**Edem1, alpha-1,2-Mannosidase in Drosophila melanogaster [M9PG98]**

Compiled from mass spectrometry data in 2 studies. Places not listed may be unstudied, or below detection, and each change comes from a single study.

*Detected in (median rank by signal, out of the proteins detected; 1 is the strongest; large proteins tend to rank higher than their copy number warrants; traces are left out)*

S2R+ cells  #1400 of 4200 (1 study)

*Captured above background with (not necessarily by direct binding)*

Golgi Mgat2-TurboID vs cytosolic V5-TurboID labeling, in NeutrAvidin pull-downs of biotinylated proteins from fat body of Drosophila melanogaster larvae 6 h after wing imaginal disc ablation: quantified only in Golgi Mgat2-TurboID (n=3)
ER BirA*G3-ER vs cytosolic V5-TurboID labeling, in NeutrAvidin pull-downs of biotinylated proteins from fat body of Drosophila melanogaster larvae 6 h after wing imaginal disc ablation: quantified only in ER BirA*G3 (n=3)
Golgi Mgat2-TurboID vs lacZ without TurboID, in NeutrAvidin pull-downs of biotinylated proteins from fat body of Drosophila melanogaster larvae 6 h after wing imaginal disc ablation: quantified only in Golgi Mgat2-TurboID (n=3)
Golgi Mgat2-TurboID vs lacZ without TurboID, in NeutrAvidin pull-downs of biotinylated proteins from fat body of non-ablated Drosophila melanogaster larvae, sampled at the 6 h time point: quantified only in Golgi Mgat2-TurboID (n=3)